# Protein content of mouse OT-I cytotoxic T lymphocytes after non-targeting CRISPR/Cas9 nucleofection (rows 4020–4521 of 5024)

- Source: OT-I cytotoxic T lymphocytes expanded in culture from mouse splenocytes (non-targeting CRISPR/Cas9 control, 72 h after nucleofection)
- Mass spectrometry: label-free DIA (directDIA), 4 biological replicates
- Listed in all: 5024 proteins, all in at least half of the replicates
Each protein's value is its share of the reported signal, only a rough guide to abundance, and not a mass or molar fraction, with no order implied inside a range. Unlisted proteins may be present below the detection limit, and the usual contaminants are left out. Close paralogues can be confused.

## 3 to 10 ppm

| Gene | Protein name |
| --- | --- |
| Aagab | Alpha- and gamma-adaptin-binding protein p34 |
| Actr8 | Actin-related protein 8 |
| Adam17 | Disintegrin and metalloproteinase domain-containing protein 17 |
| Aftph | Aftiphilin |
| Agl | Amylo-1,6-glucosidase, 4-alpha-glucanotransferase |
| Agtpbp1 | Cytosolic carboxypeptidase 1 |
| Akap9 | A-kinase anchor protein 9 |
| Alg1 | Chitobiosyldiphosphodolichol beta-mannosyltransferase |
| Ankrd28 | Serine/threonine-protein phosphatase 6 regulatory ankyrin repeat subunit A |
| Arb2a | Cotranscriptional regulator ARB2A |
| Arfrp1 | ADP-ribosylation factor-related protein 1 |
| Arhgap11a | Rho GTPase-activating protein 11A |
| Arih2 | E3 ubiquitin-protein ligase ARIH2 |
| Arl6ip4 | ADP-ribosylation factor-like protein 6-interacting protein 4 |
| Arrdc1 | Arrestin domain-containing protein 1 |
| Ascc1 | Activating signal cointegrator 1 complex subunit 1 |
| Ate1 | Arginyl-tRNA--protein transferase 1 |
| Atp2c1 | Calcium-transporting ATPase type 2C member 1 |
| Bckdk | Branched-chain alpha-ketoacid dehydrogenase kinase |
| Bcl2l1 | Bcl-2-like protein 1 |
| Borcs5 | BLOC-1-related complex subunit 5 |
| Bpnt2 | Golgi-resident adenosine 3',5'-bisphosphate 3'-phosphatase |
| Brap | BRCA1-associated protein |
| Brd8 | Bromodomain-containing protein 8 |
| Bst2 | Bone marrow stromal antigen 2 |
| Bud13 | BUD13 homolog |
| Carmil2 | Capping protein, Arp2/3 and myosin-I linker protein 2 |
| Cars2 | Probable cysteine--tRNA ligase, mitochondrial |
| Ccdc102a | Coiled-coil domain-containing protein 102A |
| Ccdc43 | Coiled-coil domain-containing protein 43 |
| Ccdc93 | Coiled-coil domain-containing protein 93 |
| Ccnb2 | G2/mitotic-specific cyclin-B2 |
| Cd37 | Leukocyte antigen CD37 |
| Cd6 | T-cell differentiation antigen CD6 |
| Cd84 | SLAM family member 5 |
| Cdca5 | Sororin |
| Cdk19 | Cyclin-dependent kinase 19 |
| Cdkn2a | Tumor suppressor ARF |
| Cdkn2d | Cyclin-dependent kinase 4 inhibitor D |
| Cers5 | Ceramide synthase 5 |
| Cetn3 | Centrin-3 |
| Champ1 | Chromosome alignment-maintaining phosphoprotein 1 |
| Chid1 | Chitinase domain-containing protein 1 |
| Chmp3 | Charged multivesicular body protein 3 |
| Chmp6 | Charged multivesicular body protein 6 |
| Cib1 | Calcium and integrin-binding protein 1 |
| Clptm1l | Lipid scramblase CLPTM1L |
| Cnot7 | CCR4-NOT transcription complex subunit 7 |
| Coq3 | Ubiquinone biosynthesis O-methyltransferase, mitochondrial |
| Cradd | Death domain-containing protein CRADD |
| Cript | Cysteine-rich PDZ-binding protein |
| Crlf2 | Cytokine receptor-like factor 2 |
| Cryz | Quinone oxidoreductase |
| Cyld | Ubiquitin carboxyl-terminal hydrolase CYLD |
| Cyth1 | Cytohesin-1 |
| Dars2 | Aspartate--tRNA ligase, mitochondrial |
| Dcakd | Dephospho-CoA kinase domain-containing protein |
| Dctn5 | Dynactin subunit 5 |
| Dcxr | L-xylulose reductase |
| Dennd1c | DENN domain-containing protein 1C |
| Derpc | Decreased expression in renal and prostate cancer protein |
| Diaph2 | Protein diaphanous homolog 2 |
| Dicer1 | Endoribonuclease Dicer |
| Dnajc10 | DnaJ homolog subfamily C member 10 |
| Dnajc5 | DnaJ homolog subfamily C member 5 |
| Donson | Protein downstream neighbor of Son |
| Dph2 | 2-(3-amino-3-carboxypropyl)histidine synthase subunit 2 |
| Dyrk1a | Dual specificity tyrosine-phosphorylation-regulated kinase 1A |
| Ehbp1l1 | EH domain-binding protein 1-like protein 1 |
| Ehhadh | Peroxisomal bifunctional enzyme |
| Eomes | Eomesodermin homolog |
| Ercc3 | General transcription and DNA repair factor IIH helicase/translocase subunit XPB |
| Ergic2 | Endoplasmic reticulum-Golgi intermediate compartment protein 2 |
| Exoc7 | Exocyst complex component 7 |
| Exog | Nuclease EXOG, mitochondrial |
| Fads1 | Acyl-CoA (8-3)-desaturase |
| Fah | Fumarylacetoacetase |
| Fam98c | Family with sequence similarity 98, member C |
| Fbxl8 | F-box/LRR-repeat protein 8 |
| Fbxo28 | F-box only protein 28 |
| Fbxo3 | F-box only protein 3 |
| Fbxw11 | F-box/WD repeat-containing protein 11 |
| Fdx2 | Ferredoxin-2, mitochondrial |
| Fgl2 | Fibroleukin |
| Fntb | Protein farnesyltransferase subunit beta |
| Fv4 | MLV-related proviral Env polyprotein |
| G6pc3 | Glucose-6-phosphatase 3 |
| Gabpb2 | GA-binding protein subunit beta-2 |
| Galnt12 | Polypeptide N-acetylgalactosaminyltransferase 12 |
| Galnt6 | Polypeptide N-acetylgalactosaminyltransferase 6 |
| Gcsh | Glycine cleavage system H protein, mitochondrial |
| Gins2 | DNA replication complex GINS protein PSF2 |
| Glmp | Glycosylated lysosomal membrane protein |
| Gnpat | Dihydroxyacetone phosphate acyltransferase |
| Golga7 | Golgin subfamily A member 7 |
| Gosr1 | Golgi SNAP receptor complex member 1 |
| Grap | GRB2-related adapter protein |
| Gtf2h2 | General transcription factor IIH subunit 2 |
| Gtf3c2 | General transcription factor 3C polypeptide 2 |
| Gtf3c4 | General transcription factor 3C polypeptide 4 |
| Hars2 | Histidine--tRNA ligase, mitochondrial |
| Haus4 | HAUS augmin-like complex subunit 4 |
| Hsdl1 | Inactive hydroxysteroid dehydrogenase-like protein 1 |
| Hus1 | Checkpoint protein HUS1 |
| Hycc1 | Hyccin |
| Jagn1 | Protein jagunal homolog 1 |
| Kcna10 | Potassium voltage-gated channel subfamily A member 10 |
| Kdm4a | Lysine-specific demethylase 4A |
| Kdm4c | Lysine-specific demethylase 4C |
| Klf13 | Krueppel-like factor 13 |
| Klrk1 | NKG2-D type II integral membrane protein |
| Kmt2d | Histone-lysine N-methyltransferase 2D |
| Ksr1 | Kinase suppressor of Ras 1 |
| Lactb | Serine beta-lactamase-like protein LACTB, mitochondrial |
| Lemd3 | Inner nuclear membrane protein Man1 |
| Leng8 | Leukocyte receptor cluster member 8 homolog |
| Macrod1 | ADP-ribose glycohydrolase MACROD1 |
| Maea | E3 ubiquitin-protein transferase MAEA |
| Man1a1 | Mannosyl-oligosaccharide 1,2-alpha-mannosidase IA |
| Map3k4 | Mitogen-activated protein kinase kinase kinase 4 |
| Map4k2 | Mitogen-activated protein kinase kinase kinase kinase 2 |
| Map4k4 | Mitogen-activated protein kinase kinase kinase kinase 4 |
| Map6 | Microtubule-associated protein 6 |
| Mapk9 | Mitogen-activated protein kinase 9 |
| Mau2 | MAU2 chromatid cohesion factor homolog |
| Max | Protein max |
| Mbd1 | Methyl-CpG-binding domain protein 1 |
| Mcat | Malonyl-CoA-acyl carrier protein transacylase, mitochondrial |
| Mcl1 | Induced myeloid leukemia cell differentiation protein Mcl-1 homolog |
| Mcu | Calcium uniporter protein, mitochondrial |
| Mecp2 | Methyl-CpG-binding protein 2 |
| Med15 | Mediator of RNA polymerase II transcription subunit 15 |
| Med20 | Mediator of RNA polymerase II transcription subunit 20 |
| Med28 | Mediator of RNA polymerase II transcription subunit 28 |
| Mef2d | Myocyte-specific enhancer factor 2D |
| Mgst3 | Glutathione S-transferase 3, mitochondrial |
| Mitd1 | MIT domain-containing protein 1 |
| Mlf2 | Myeloid leukemia factor 2 |
| Morc2a | ATPase MORC2A |
| Mpc2 | Mitochondrial pyruvate carrier 2 |
| Mpi | Mannose-6-phosphate isomerase |
| Mrpl3 | Large ribosomal subunit protein uL3m |
| Mrpl34 | Large ribosomal subunit protein bL34m |
| Mrpl43 | Large ribosomal subunit protein mL43 |
| Mt-Cyb | Cytochrome b |
| Mtif2 | Translation initiation factor IF-2, mitochondrial |
| Mtmr12 | Myotubularin-related protein 12 |
| Myadm | Myeloid-associated differentiation marker |
| Nanp | N-acylneuraminate-9-phosphatase |
| Nde1 | Nuclear distribution protein nudE homolog 1 |
| Ndfip1 | NEDD4 family-interacting protein 1 |
| Ndufa3 | NADH dehydrogenase [ubiquinone] 1 alpha subcomplex subunit 3 |
| Ndufaf3 | NADH dehydrogenase [ubiquinone] 1 alpha subcomplex assembly factor 3 |
| Nipsnap2 | Protein NipSnap homolog 2 |
| Nisch | Nischarin |
| Nit1 | Deaminated glutathione amidase |
| Nsd1 | Histone-lysine N-methyltransferase, H3 lysine-36 specific |
| Nsmaf | Protein FAN |
| Nsmce1 | Non-structural maintenance of chromosomes element 1 homolog |
| Nt5e | 5'-nucleotidase |
| Nuf2 | Kinetochore protein Nuf2 |
| Orc2 | Origin recognition complex subunit 2 |
| Osbpl11 | Oxysterol-binding protein-related protein 11 |
| Otud5 | OTU domain-containing protein 5 |
| Oxsm | 3-oxoacyl-[acyl-carrier-protein] synthase, mitochondrial |
| P0C913 | Overexpressed in colon carcinoma 1 protein homolog |
| Pank2 | Pantothenate kinase 2, mitochondrial |
| Pcyt1a | Choline-phosphate cytidylyltransferase A |
| Pdcd1 | Programmed cell death protein 1 |
| Pde3b | cGMP-inhibited 3',5'-cyclic phosphodiesterase 3B |
| Pdzd8 | PDZ domain-containing protein 8 |
| Pecr | Peroxisomal trans-2-enoyl-CoA reductase |
| Peds1 | Plasmanylethanolamine desaturase 1 |
| Pef1 | Peflin |
| Phrf1 | PHD and RING finger domain-containing protein 1 |
| Pias4 | E3 SUMO-protein ligase PIAS4 |
| Pitpnc1 | Cytoplasmic phosphatidylinositol transfer protein 1 |
| Pkn2 | Serine/threonine-protein kinase N2 |
| Pms2 | Mismatch repair endonuclease PMS2 |
| Pogz | Pogo transposable element with ZNF domain |
| Polr2j | DNA-directed RNA polymerase II subunit RPB11 |
| Polr3c | DNA-directed RNA polymerase III subunit RPC3 |
| Pon2 | Serum paraoxonase/arylesterase 2 |
| Pou2f1 | POU domain, class 2, transcription factor 1 |
| Ppip5k2 | Inositol hexakisphosphate and diphosphoinositol-pentakisphosphate kinase 2 |
| Ppm1h | Protein phosphatase 1H |
| Ppp1r11 | E3 ubiquitin-protein ligase PPP1R11 |
| Ppp1r21 | Protein phosphatase 1 regulatory subunit 21 |
| Ppp3ca | Protein phosphatase 3 catalytic subunit alpha |
| Ppp4r1 | Serine/threonine-protein phosphatase 4 regulatory subunit 1 |
| Prcp | Lysosomal Pro-X carboxypeptidase |
| Prkaca | cAMP-dependent protein kinase catalytic subunit alpha |
| Prkcb | Protein kinase C beta type |
| Prkra | Interferon-inducible double-stranded RNA-dependent protein kinase activator A |
| Prorsd1 | Prolyl-tRNA synthetase associated domain-containing protein 1 |
| Prrc2b | Protein PRRC2B |
| Ptp4a2 | Protein tyrosine phosphatase type IVA 2 |
| Pvr | Poliovirus receptor |
| Q3TEI4 | Uncharacterized protein C15orf39 homolog |
| Q80WR5 | UPF0688 protein C1orf174 homolog |
| Q8C5K5 | Uncharacterized protein CXorf38 homolog |
| Q8K039 | Uncharacterized protein KIAA1143 homolog |
| Q8R3Y5 | Uncharacterized protein C19orf47 homolog |
| Q9D7E4 | UPF0449 protein C19orf25 homolog |
| Rab19 | Ras-related protein Rab-19 |
| Rab37 | Ras-related protein Rab-37 |
| Rab3d | Ras-related protein Rab-3D |
| Rab5b | Ras-related protein Rab-5B |
| Rabl3 | Rab-like protein 3 |
| Rad51ap1 | RAD51-associated protein 1 |
| Rb1 | Retinoblastoma-associated protein |
| Rbm12b2 | RNA-binding protein 12B-B |
| Retreg3 | Reticulophagy regulator 3 |
| Rnf25 | E3 ubiquitin-protein ligase RNF25 |
| Rnf7 | RING-box protein 2 |
| Rsbn1l | Round spermatid basic protein 1-like |
| Rsrc2 | Arginine/serine-rich coiled-coil protein 2 |
| Rusc1 | AP-4 complex accessory subunit RUSC1 |
| Rxrb | Retinoic acid receptor RXR-beta |
| Scaf1 | Splicing factor, arginine/serine-rich 19 |
| Scrib | Protein scribble homolog |
| Sike1 | Suppressor of IKBKE 1 |
| Slc7a6os | Probable RNA polymerase II nuclear localization protein SLC7A6OS |
| Smarcd1 | SWI/SNF-related matrix-associated actin-dependent regulator of chromatin subfamily D member 1 |
| Spen | Msx2-interacting protein |
| Spg21 | Maspardin |
| Sphk2 | Sphingosine kinase 2 |
| Stam | Signal transducing adapter molecule 1 |
| Stard3nl | STARD3 N-terminal-like protein |
| Swi5 | DNA repair protein SWI5 homolog |
| Tacc1 | Transforming acidic coiled-coil-containing protein 1 |
| Tapt1 | Transmembrane anterior posterior transformation protein 1 |
| Tbp | TATA-box-binding protein |
| Terf2ip | Telomeric repeat-binding factor 2-interacting protein 1 |
| Tgs1 | Trimethylguanosine synthase |
| Thap11 | THAP domain-containing protein 11 |
| Thoc7 | THO complex subunit 7 homolog |
| Timm21 | Mitochondrial import inner membrane translocase subunit Tim21 |
| Timm29 | Mitochondrial import inner membrane translocase subunit Tim29 |
| Timm8b | Mitochondrial import inner membrane translocase subunit Tim8 B |
| Timmdc1 | Complex I assembly factor TIMMDC1, mitochondrial |
| Tjp2 | Tight junction protein 2 |
| Tlk2 | Serine/threonine-protein kinase tousled-like 2 |
| Tma16 | Translation machinery-associated protein 16 |
| Tma7 | Translation machinery-associated protein 7 |
| Tmem115 | Transmembrane protein 115 |
| Tmem70 | Transmembrane protein 70, mitochondrial |
| Tmx4 | Thioredoxin-related transmembrane protein 4 |
| Tnfrsf1b | Tumor necrosis factor receptor superfamily member 1B |
| Tnfrsf4 | Tumor necrosis factor receptor superfamily member 4 |
| Tnfrsf8 | Tumor necrosis factor receptor superfamily member 8 |
| Tor2a | Torsin-2A |
| Tprkb | EKC/KEOPS complex subunit Tprkb |
| Traf6 | TNF receptor-associated factor 6 |
| Trappc2 | Trafficking protein particle complex subunit 2 |
| Trappc2l | Trafficking protein particle complex subunit 2-like protein |
| Trex1 | Three-prime repair exonuclease 1 |
| Ttc9c | Tetratricopeptide repeat protein 9C |
| Txndc15 | Thioredoxin domain-containing protein 15 |
| Txnip | Thioredoxin-interacting protein |
| Tyw1 | S-adenosyl-L-methionine-dependent tRNA 4-demethylwyosine synthase TYW1 |
| Ubr1 | E3 ubiquitin-protein ligase UBR1 |
| Uck1 | Uridine-cytidine kinase 1 |
| Upf3b | UPF3 regulator of nonsense transcripts homolog B (yeast) |
| Uprt | Uracil phosphoribosyltransferase homolog |
| Uqcc5 | Ubiquinol-cytochrome c reductase complex assembly factor 5 |
| Usf1 | Upstream stimulatory factor 1 |
| Utrn | Utrophin |
| Uxs1 | UDP-glucuronic acid decarboxylase 1 |
| Vamp4 | Vesicle-associated membrane protein 4 |
| Vps11 | Vacuolar protein sorting-associated protein 11 homolog |
| Vps13a | Intermembrane lipid transfer protein VPS13A |
| Vps16 | Vacuolar protein sorting-associated protein 16 homolog |
| Wbp4 | WW domain-binding protein 4 |
| Wdr73 | Integrator complex assembly factor WDR73 |
| Zfand2b | AN1-type zinc finger protein 2B |
| Zmat2 | Zinc finger matrin-type protein 2 |
| Zmym4 | Zinc finger MYM-type protein 4 |
| Znf143 | Zinc finger protein 143 |
| Znf148 | Zinc finger protein 148 |
| Znf280c | Zinc finger protein 280C |
| Znf511 | Zinc finger protein 511 |
| Zyg11b | Protein zyg-11 homolog B |

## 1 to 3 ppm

| Gene name | Description |
| --- | --- |
| Abcb10 | ATP-binding cassette sub-family B member 10, mitochondrial |
| Abhd10 | Palmitoyl-protein thioesterase ABHD10, mitochondrial |
| Agpat5 | 1-acyl-sn-glycerol-3-phosphate acyltransferase epsilon |
| Aldh1b1 | Aldehyde dehydrogenase X, mitochondrial |
| Alg3 | Dol-P-Man:Man(5)GlcNAc(2)-PP-Dol alpha-1,3-mannosyltransferase |
| Angel2 | Protein angel homolog 2 |
| Arap2 | Arf-GAP with Rho-GAP domain, ANK repeat and PH domain-containing protein 2 |
| Arid5a | AT-rich interactive domain-containing protein 5A |
| Arl2bp | ADP-ribosylation factor-like protein 2-binding protein |
| Arl6 | ADP-ribosylation factor-like protein 6 |
| Arsb | Arylsulfatase B |
| Asb6 | Ankyrin repeat and SOCS box protein 6 |
| Atp6ap2 | Renin receptor |
| Atr | Serine/threonine-protein kinase ATR |
| Bloc1s4 | Biogenesis of lysosome-related organelles complex 1 subunit 4 |
| Bphl | Serine hydrolase BPHL |
| Brd1 | Bromodomain-containing protein 1 |
| C3 | Complement C3 |
| Camk2d | Calcium/calmodulin-dependent protein kinase type II subunit delta |
| Casc3 | Protein CASC3 |
| Ccm2 | Cerebral cavernous malformations protein 2 homolog |
| Cdk17 | Cyclin-dependent kinase 17 |
| Cenpe | Centromere-associated protein E |
| Cep43 | Centrosomal protein 43 |
| Chchd1 | Small ribosomal subunit protein mS37 |
| Ciz1 | CDKN1A-interacting zinc finger protein 1 |
| Clspn | Claspin |
| Cmc2 | COX assembly mitochondrial protein 2 homolog |
| Cnn3 | Calponin-3 |
| Commd1 | COMM domain-containing protein 1 |
| Commd5 | COMM domain-containing protein 5 |
| Commd7 | COMM domain-containing protein 7 |
| Coq4 | Ubiquinone biosynthesis protein COQ4 homolog, mitochondrial |
| Cul4a | Cullin-4A |
| Cwc25 | Pre-mRNA-splicing factor CWC25 homolog |
| Cyb5r4 | Cytochrome b5 reductase 4 |
| Cyba | Cytochrome b-245 light chain |
| Cytip | Cytohesin-interacting protein |
| Dhrs11 | Dehydrogenase/reductase SDR family member 11 |
| Dnajb12 | DnaJ homolog subfamily B member 12 |
| Dnajc19 | Mitochondrial import inner membrane translocase subunit TIM14 |
| Dpp7 | Dipeptidyl peptidase 2 |
| Dtd2 | D-aminoacyl-tRNA deacylase 2 |
| Eaf1 | ELL-associated factor 1 |
| Echdc1 | Ethylmalonyl-CoA decarboxylase |
| Ect2 | Protein ECT2 |
| Eeig1 | Early estrogen-induced gene 1 protein |
| Eif4e2 | Eukaryotic translation initiation factor 4E type 2 |
| Eif4ebp1 | Eukaryotic translation initiation factor 4E-binding protein 1 |
| Elp6 | Elongator complex protein 6 |
| Emc10 | ER membrane protein complex subunit 10 |
| Espn | Espin |
| Fam169b | Protein FAM169B |
| Fam32a | Protein FAM32A |
| Fibp | Acidic fibroblast growth factor intracellular-binding protein |
| Fignl1 | Fidgetin-like protein 1 |
| Flad1 | FAD synthase |
| Foxk2 | Forkhead box protein K2 |
| Fpgs | Folylpolyglutamate synthase, mitochondrial |
| Ftsj1 | tRNA (cytidine(32)/guanosine(34)-2'-O)-methyltransferase |
| Gfer | FAD-linked sulfhydryl oxidase ALR |
| Golim4 | Golgi integral membrane protein 4 |
| Gpn3 | GPN-loop GTPase 3 |
| Grn | Progranulin |
| Hira | Protein HIRA |
| Hltf | Helicase-like transcription factor |
| Hmgcr | 3-hydroxy-3-methylglutaryl-coenzyme A reductase |
| Hsd11b1 | 11-beta-hydroxysteroid dehydrogenase 1 |
| Itga4 | Integrin alpha-4 |
| Itgb3 | Integrin beta-3 |
| Jun | Transcription factor Jun |
| Katnb1 | Katanin p80 WD40 repeat-containing subunit B1 |
| Kcmf1 | E3 ubiquitin-protein ligase KCMF1 |
| Kctd12 | BTB/POZ domain-containing protein KCTD12 |
| Kdm4b | Lysine-specific demethylase 4B |
| Kdm6a | Lysine-specific demethylase 6A |
| Khdc4 | KH homology domain-containing protein 4 |
| Knstrn | Small kinetochore-associated protein |
| Kras | GTPase KRas |
| Kti12 | Protein KTI12 homolog |
| Lclat1 | Lysocardiolipin acyltransferase 1 |
| Lgalsl | Galectin-related protein |
| Lrrc20 | Leucine-rich repeat-containing protein 20 |
| Lsm1 | U6 snRNA-associated Sm-like protein LSm1 |
| Lsm14b | Protein LSM14 homolog B |
| Mars2 | Methionine--tRNA ligase, mitochondrial |
| Mea1 | Male-enhanced antigen 1 |
| Meaf6 | Chromatin modification-related protein MEAF6 |
| Med11 | Mediator of RNA polymerase II transcription subunit 11 |
| Med25 | Mediator of RNA polymerase II transcription subunit 25 |
| Mettl2 | tRNA N(3)-cytidine methyltransferase METTL2 |
| Mideas | ELM2 and Myb/SANT-like domain-containing 1 |
| Minpp1 | Multiple inositol polyphosphate phosphatase 1 |
| Mphosph6 | M-phase phosphoprotein 6 |
| Mrpl33 | Large ribosomal subunit protein bL33m |
| Mrrf | Ribosome-recycling factor, mitochondrial |
| Mtnd5 | NADH-ubiquinone oxidoreductase chain 5 |
| Myo1c | Unconventional myosin-Ic |
| N4bp2 | NEDD4-binding protein 2 |
| Nadk | NAD kinase |
| Naga | Alpha-N-acetylgalactosaminidase |
| Nagpa | N-acetylglucosamine-1-phosphodiester alpha-N-acetylglucosaminidase |
| Ncoa3 | Nuclear receptor coactivator 3 |
| Ndufaf1 | Complex I intermediate-associated protein 30, mitochondrial |
| Ndufv3 | NADH dehydrogenase [ubiquinone] flavoprotein 3, mitochondrial |
| Nkiras2 | NF-kappa-B inhibitor-interacting Ras-like protein 2 |
| Noa1 | Nitric oxide-associated protein 1 |
| Nqo2 | Ribosyldihydronicotinamide dehydrogenase [quinone] |
| Nsrp1 | Nuclear speckle splicing regulatory protein 1 |
| Nt5dc2 | 5'-nucleotidase domain-containing 2 |
| Nup42 | Nucleoporin NUP42 |
| Ogfod3 | 2-oxoglutarate and iron-dependent oxygenase domain-containing protein 3 |
| Orc5 | Origin recognition complex subunit 5 |
| Ormdl3 | ORM1-like protein 3 |
| Paat | ATPase PAAT |
| Pcyox1 | Prenylcysteine oxidase 1 |
| Pcyox1l | Prenylcysteine oxidase 1-like |
| Pea15 | Astrocytic phosphoprotein PEA-15 |
| Pex6 | Peroxisomal ATPase PEX6 |
| Pgpep1 | Pyroglutamyl-peptidase 1 |
| Pim1 | Serine/threonine-protein kinase pim-1 |
| Pinx1 | PIN2/TERF1-interacting telomerase inhibitor 1 |
| Plgrkt | Plasminogen receptor (KT) |
| Poglut1 | Protein O-glucosyltransferase 1 |
| Poglut2 | Protein O-glucosyltransferase 2 |
| Polb | DNA polymerase beta |
| Pole4 | DNA polymerase epsilon subunit 4 |
| Polr3k | DNA-directed RNA polymerase III subunit RPC10 |
| Ppcs | Phosphopantothenate--cysteine ligase |
| Ppp2r2d | Serine/threonine-protein phosphatase 2A 55 kDa regulatory subunit B delta isoform |
| Prkcd | Protein kinase C delta type |
| Prkdc | DNA-dependent protein kinase catalytic subunit |
| Psen1 | Presenilin-1 |
| Psrc1 | Proline/serine-rich coiled-coil protein 1 |
| Ptpre | Receptor-type tyrosine-protein phosphatase epsilon |
| Pus7l | Pseudouridylate synthase PUS7L |
| Rab27b | Ras-related protein Rab-27B |
| Rad9a | Cell cycle checkpoint control protein RAD9A |
| Rbmx | RNA-binding motif protein, X chromosome |
| Rcbtb2 | RCC1 and BTB domain-containing protein 2 |
| Relch | RAB11-binding protein RELCH |
| Rgs10 | Regulator of G-protein signaling 10 |
| Rhoh | Rho-related GTP-binding protein RhoH |
| Rmnd5a | E3 ubiquitin-protein ligase RMND5A |
| Rnf181 | E3 ubiquitin-protein ligase RNF181 |
| Rps6ka4 | Ribosomal protein S6 kinase alpha-4 |
| Rrp36 | Ribosomal RNA processing protein 36 homolog |
| Rufy1 | RUN and FYVE domain-containing protein 1 |
| Saraf | Store-operated calcium entry-associated regulatory factor |
| Sc5d | Lathosterol oxidase |
| Scnm1 | Sodium channel modifier 1 |
| Secisbp2 | Selenocysteine insertion sequence-binding protein 2 |
| Senp1 | Sentrin-specific protease 1 |
| Sephs2 | Selenide, water dikinase 2 |
| Serpinb1a | Leukocyte elastase inhibitor A |
| Sfswap | Splicing factor, suppressor of white-apricot homolog |
| Sgk3 | Serine/threonine-protein kinase Sgk3 |
| Sgpp1 | Sphingosine-1-phosphate phosphatase 1 |
| Shc1 | SHC-transforming protein 1 |
| Sirt6 | NAD-dependent protein deacylase sirtuin-6 |
| Slc12a6/Slc12a4 | Solute carrier family 12 member 6 |
| Slc25a17 | Peroxisomal membrane protein PMP34 |
| Slc35e1 | Solute carrier family 35 member E1 |
| Smad3 | Mothers against decapentaplegic homolog 3 |
| Smarcal1 | SWI/SNF-related matrix-associated actin-dependent regulator of chromatin subfamily A-like protein 1 |
| Smyd2 | N-lysine methyltransferase SMYD2 |
| Sntb2 | Beta-2-syntrophin |
| Spart | Spartin |
| Spdl1 | Protein Spindly |
| Spin1 | Spindlin-1 |
| Sppl2a | Signal peptide peptidase-like 2A |
| Spryd7 | SPRY domain-containing protein 7 |
| Ssr2 | Translocon-associated protein subunit beta |
| Stau1 | Double-stranded RNA-binding protein Staufen homolog 1 |
| Steep1 | STING ER exit protein |
| Stx17 | Syntaxin-17 |
| Sun1 | SUN domain-containing protein 1 |
| Supt7l | STAGA complex 65 subunit gamma |
| Sypl1 | Synaptophysin-like protein 1 |
| Tab2 | TGF-beta-activated kinase 1 and MAP3K7-binding protein 2 |
| Taf5l | TAF5-like RNA polymerase II p300/CBP-associated factor-associated factor 65 kDa subunit 5L |
| Tbc1d10a | TBC1 domain family member 10A |
| Tbc1d5 | TBC1 domain family member 5 |
| Tbpl1 | TATA box-binding protein-like 1 |
| Tex2 | Testis-expressed protein 2 |
| Timm9 | Mitochondrial import inner membrane translocase subunit Tim9 |
| Tipin | TIMELESS-interacting protein |
| Tmem106b | Transmembrane protein 106B |
| Tmem192 | Transmembrane protein 192 |
| Tmem259 | Membralin |
| Tmem41b | Transmembrane protein 41B |
| Tmf1 | TATA element modulatory factor |
| Tmx2 | Thioredoxin-related transmembrane protein 2 |
| Tnks1bp1 | 182 kDa tankyrase-1-binding protein |
| Tomm20 | Mitochondrial import receptor subunit TOM20 homolog |
| Tor1a | Torsin-1A |
| Tp53rkb | EKC/KEOPS complex subunit Tp53rkb |
| Tpm1 | Tropomyosin alpha-1 chain |
| Trim32 | E3 ubiquitin-protein ligase TRIM32 |
| Trim65 | E3 ubiquitin-protein ligase TRIM65 |
| Trip4 | Activating signal cointegrator 1 |
| Tsen34 | tRNA-splicing endonuclease subunit Sen34 |
| Tsen54 | tRNA-splicing endonuclease subunit Sen54 |
| Tspan13 | Tetraspanin-13 |
| Tspan31 | Tetraspanin-31 |
| Ttc7a | Tetratricopeptide repeat protein 7A |
| Tut7 | Terminal uridylyltransferase 7 |
| Txlng | Gamma-taxilin |
| Uimc1 | BRCA1-A complex subunit RAP80 |
| Uqcc1 | Ubiquinol-cytochrome c reductase complex assembly factor 1 |
| Vps13c | Intermembrane lipid transfer protein VPS13C |
| Wdr37 | WD repeat-containing protein 37 |
| Zc3h7a | Zinc finger CCCH type-containing 7 A |
| Zcchc4 | rRNA N(6)-adenosine-methyltransferase ZCCHC4 |
| Zfp91 | E3 ubiquitin-protein ligase ZFP91 |
| Zmynd11 | Zinc finger MYND domain-containing protein 11 |
| Znf280d | Zinc finger protein 280D |
| Znf512 | Zinc finger protein 512 |
| Znf592 | Zinc finger protein 592 |